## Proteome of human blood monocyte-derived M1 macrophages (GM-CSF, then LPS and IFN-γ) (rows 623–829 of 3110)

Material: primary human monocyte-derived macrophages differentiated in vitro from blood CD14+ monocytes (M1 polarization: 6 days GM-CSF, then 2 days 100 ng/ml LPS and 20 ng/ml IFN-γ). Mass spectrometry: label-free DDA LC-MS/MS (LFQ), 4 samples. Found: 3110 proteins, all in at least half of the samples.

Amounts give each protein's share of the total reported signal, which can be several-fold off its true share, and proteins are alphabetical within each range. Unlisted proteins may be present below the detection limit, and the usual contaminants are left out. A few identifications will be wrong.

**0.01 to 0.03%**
ACAT1 (Acetyl-CoA acetyltransferase, mitochondrial); ACOT9 (Acyl-coenzyme A thioesterase 9, mitochondrial); ACP2 (Lysosomal acid phosphatase); ADGRE5 (Adhesion G protein-coupled receptor E5); AFDN (Afadin); AGPS (Alkyldihydroxyacetonephosphate synthase, peroxisomal); AHCY (Adenosylhomocysteinase); ALCAM (CD166 antigen); ALDH1A1 (Aldehyde dehydrogenase 1A1); ALDH3A2 (Aldehyde dehydrogenase family 3 member A2); ANP32B (Acidic leucine-rich nuclear phosphoprotein 32 family member B); AP2A2 (AP-2 complex subunit alpha-2); AP2M1 (AP-2 complex subunit mu); APEX1 (DNA repair nuclease/redox regulator APEX1); APOBEC3A/APOBEC3B (DNA dC->dU-editing enzyme APOBEC-3A); APRT (Adenine phosphoribosyltransferase); ARL6IP1 (ADP-ribosylation factor-like protein 6-interacting protein 1); ATP2A3 (Sarcoplasmic/endoplasmic reticulum calcium ATPase 3); ATP5F1D (ATP synthase F(1) complex subunit delta, mitochondrial); ATP6V1D (V-type proton ATPase subunit D); ATP6V1F (V-type proton ATPase subunit F); CALHM6 (Calcium homeostasis modulator protein 6).
CALU (Calumenin); CAPN2 (Calpain-2 catalytic subunit); CAST (Calpastatin); CCT3 (T-complex protein 1 subunit gamma); CCT4 (T-complex protein 1 subunit delta); CCT5 (T-complex protein 1 subunit epsilon); CCT7 (T-complex protein 1 subunit eta); CCT8 (T-complex protein 1 subunit theta); CD38 (ADP-ribosyl cyclase/cyclic ADP-ribose hydrolase 1); CDC37 (Hsp90 co-chaperone Cdc37); CDS2 (Phosphatidate cytidylyltransferase 2); CHCHD3 (MICOS complex subunit MIC19); CHMP4B (Charged multivesicular body protein 4b); CISD2 (CDGSH iron-sulfur domain-containing protein 2); CLIC4 (Chloride intracellular channel protein 4); CLTA (Clathrin light chain A); CMPK1 (UMP-CMP kinase); CNP (2',3'-cyclic-nucleotide 3'-phosphodiesterase); COLGALT1 (Procollagen galactosyltransferase 1); COPG1 (Coatomer subunit gamma-1); CORO7 (Coronin-7); CPPED1 (Serine/threonine-protein phosphatase CPPED1).
CPVL (Probable serine carboxypeptidase CPVL); CSRP1 (Cysteine and glycine-rich protein 1); CTSC (Dipeptidyl peptidase 1); CTSL (Procathepsin L); CYB5B (Cytochrome b5 type B); CYC1 (Cytochrome c1, heme protein, mitochondrial); DAD1 (Dolichyl-diphosphooligosaccharide--protein glycosyltransferase subunit DAD1); DBNL (Drebrin-like protein); DDX3X (ATP-dependent RNA helicase DDX3X); DEK (Protein DEK); DERL1 (Derlin-1); DIAPH1 (Protein diaphanous homolog 1); DLAT (Dihydrolipoyllysine-residue acetyltransferase component of pyruvate dehydrogenase complex, mitochondrial); DNAJA1 (DnaJ homolog subfamily A member 1); DNAJB11 (DnaJ homolog subfamily B member 11); DYNC1H1 (Cytoplasmic dynein 1 heavy chain 1); ECH1 (Delta(3,5)-Delta(2,4)-dienoyl-CoA isomerase, mitochondrial); EHD1 (EH domain-containing protein 1); EIF2S3/EIF2S3B (Eukaryotic translation initiation factor 2 subunit 3); EIF3A (Eukaryotic translation initiation factor 3 subunit A); ELOB (Elongin-B); ERMP1 (Endoplasmic reticulum metallopeptidase 1).
ETFB (Electron transfer flavoprotein subunit beta); ETHE1 (Persulfide dioxygenase ETHE1, mitochondrial); EVL (Ena/VASP-like protein); EZR (Ezrin); F11R (Junctional adhesion molecule A); FAM162A (Protein FAM162A); FASN (Fatty acid synthase); FDX1 (Adrenodoxin, mitochondrial); FMNL1 (Formin-like protein 1); FUS (RNA-binding protein FUS); GAA (Lysosomal alpha-glucosidase); GHITM (Growth hormone-inducible transmembrane protein); GNAI3 (Guanine nucleotide-binding protein G(i) subunit alpha-3); GNB4 (Guanine nucleotide-binding protein subunit beta-4); GNG10 (Guanine nucleotide-binding protein G(I)/G(S)/G(O) subunit gamma-10); GPX1 (Glutathione peroxidase 1); H1-0 (Histone H1.0); HEXB (Beta-hexosaminidase subunit beta); HMGA1 (High mobility group protein HMG-I/HMG-Y); HMGB2 (High mobility group protein B2); HNRNPDL (Heterogeneous nuclear ribonucleoprotein D-like); HNRNPF (Heterogeneous nuclear ribonucleoprotein F).
HNRNPH2 (Heterogeneous nuclear ribonucleoprotein H2); HSPA4 (Heat shock 70 kDa protein 4); IDH3A (Isocitrate dehydrogenase [NAD] subunit alpha, mitochondrial); IFITM3 (Interferon-induced transmembrane protein 3); IGF2R (Cation-independent mannose-6-phosphate receptor); KARS1 (Lysine--tRNA ligase); KHDRBS1 (KH domain-containing, RNA-binding, signal transduction-associated protein 1); KMO (Kynurenine 3-monooxygenase); LAMP3 (Lysosome-associated membrane glycoprotein 3); LAMTOR1 (Ragulator complex protein LAMTOR1); LBR (Delta(14)-sterol reductase LBR); LETM1 (Mitochondrial proton/calcium exchanger protein); LIPA (Lysosomal acid lipase/cholesteryl ester hydrolase); LMAN1 (Protein ERGIC-53); LPCAT2 (Lysophosphatidylcholine acyltransferase 2); MAPK1 (Mitogen-activated protein kinase 1); MARCKSL1 (MARCKS-related protein); MGST1 (Microsomal glutathione S-transferase 1); MTDH (Protein LYRIC); MTPN (Myotrophin); NDUFAB1 (Acyl carrier protein, mitochondrial); NDUFS1 (NADH-ubiquinone oxidoreductase 75 kDa subunit, mitochondrial).
NIPSNAP3A (Protein NipSnap homolog 3A); NUCB1 (Nucleobindin-1); OAS3 (2'-5'-oligoadenylate synthase 3); OGA (Protein O-GlcNAcase); OSBPL8 (Oxysterol-binding protein-related protein 8); OSTF1 (Osteoclast-stimulating factor 1); PABPC1/PABPC3 (Polyadenylate-binding protein 1); PARK7 (Parkinson disease protein 7); PCMT1 (Protein-L-isoaspartate(D-aspartate) O-methyltransferase); PDHB (Pyruvate dehydrogenase E1 component subunit beta, mitochondrial); PEBP1 (Phosphatidylethanolamine-binding protein 1); PI4K2A (Phosphatidylinositol 4-kinase type 2-alpha); PICALM (Phosphatidylinositol-binding clathrin assembly protein); PITPNA (Phosphatidylinositol transfer protein alpha isoform); PNP (Purine nucleoside phosphorylase); PNPLA6 (Patatin-like phospholipase domain-containing protein 6); POR (NADPH--cytochrome P450 reductase); PPA2 (Inorganic pyrophosphatase 2, mitochondrial); PPP1R18 (Phostensin); PRDX4 (Peroxiredoxin-4); PRDX5 (Peroxiredoxin-5, mitochondrial); PRPF19 (Pre-mRNA-processing factor 19).
PSMA1 (Proteasome subunit alpha type-1); PSMA3 (Proteasome subunit alpha type-3); PSMA6 (Proteasome subunit alpha type-6); PSMB10 (Proteasome subunit beta type-10); PSMB4 (Proteasome subunit beta type-4); PSMB8 (Proteasome subunit beta type-8); PSMC4 (26S proteasome regulatory subunit 6B); PSMC6 (26S proteasome regulatory subunit 10B); PSMD11 (26S proteasome non-ATPase regulatory subunit 11); PTGES3 (Prostaglandin E synthase 3); PYCARD (Apoptosis-associated speck-like protein containing a CARD); RAB8A (Ras-related protein Rab-8A); RAB8B (Ras-related protein Rab-8B); RALA (Ras-related protein Ral-A); RALB (Ras-related protein Ral-B); RALY (RNA-binding protein Raly); RANBP2 (E3 SUMO-protein ligase RanBP2); RBBP4 (Histone-binding protein RBBP4); RDH11 (Retinol dehydrogenase 11); RMDN3 (Regulator of microtubule dynamics protein 3); RNPEP (Aminopeptidase B); RP2 (Protein XRP2).
RPL21 (Large ribosomal subunit protein eL21); RPL24 (Large ribosomal subunit protein eL24); RPL26 (Large ribosomal subunit protein uL24); RPL32 (Large ribosomal subunit protein eL32); RPL34 (Large ribosomal subunit protein eL34); RPL36 (Large ribosomal subunit protein eL36); RPS11 (Small ribosomal subunit protein uS17); RPS23 (Small ribosomal subunit protein uS12); RPS27 (Small ribosomal subunit protein eS27); RSAD2 (S-adenosylmethionine-dependent nucleotide dehydratase RSAD2); SAE1 (SUMO-activating enzyme subunit 1); SCAMP3 (Secretory carrier-associated membrane protein 3); SCP2 (Sterol carrier protein 2); SDHA (Succinate dehydrogenase [ubiquinone] flavoprotein subunit, mitochondrial); SEC11A (Signal peptidase complex catalytic subunit SEC11A); SEC61B (Protein transport protein Sec61 subunit beta); SEPTIN2 (Septin-2); SEPTIN7 (Septin-7); SEPTIN9 (Septin-9); SLC25A11 (Mitochondrial 2-oxoglutarate/malate carrier protein); SLK (STE20-like serine/threonine-protein kinase); SPCS1 (Signal peptidase complex subunit 1).
SPCS2 (Signal peptidase complex subunit 2); SPCS3 (Signal peptidase complex subunit 3); SRP14 (Signal recognition particle 14 kDa protein); SRSF1 (Serine/arginine-rich splicing factor 1); SRSF2 (Serine/arginine-rich splicing factor 2); SRSF4 (Serine/arginine-rich splicing factor 4); SSBP1 (Single-stranded DNA-binding protein, mitochondrial); STAT3 (Signal transducer and activator of transcription 3); STING1 (Stimulator of interferon genes protein); SUCLG1 (Succinate--CoA ligase [ADP/GDP-forming] subunit alpha, mitochondrial); SYNCRIP (Heterogeneous nuclear ribonucleoprotein Q); TBCA (Tubulin-specific chaperone A); TCIRG1 (V-type proton ATPase 116 kDa subunit a 3); TMED2 (Transmembrane emp24 domain-containing protein 2); TMED7 (Transmembrane emp24 domain-containing protein 7); TMEM205 (Transmembrane protein 205); TMOD3 (Tropomodulin-3); TMX3 (Protein disulfide-isomerase TMX3); TOMM22 (Mitochondrial import receptor subunit TOM22 homolog); TOMM40 (Mitochondrial import receptor subunit TOM40 homolog); TOR1AIP1 (Torsin-1A-interacting protein 1); TRAM1 (Translocating chain-associated membrane protein 1).
TRNT1 (CCA tRNA nucleotidyltransferase 1, mitochondrial); TRPV2 (Transient receptor potential cation channel subfamily V member 2); TYROBP (TYRO protein tyrosine kinase-binding protein); U2AF2 (Splicing factor U2AF 65 kDa subunit); UBE2L3/UBE2L5 (Ubiquitin-conjugating enzyme E2 L3); UQCRFS1/UQCRFS1P1 (Cytochrome b-c1 complex subunit Rieske, mitochondrial); UQCRH (Cytochrome b-c1 complex subunit 6, mitochondrial); USO1 (General vesicular transport factor p115); XRCC5 (X-ray repair cross-complementing protein 5).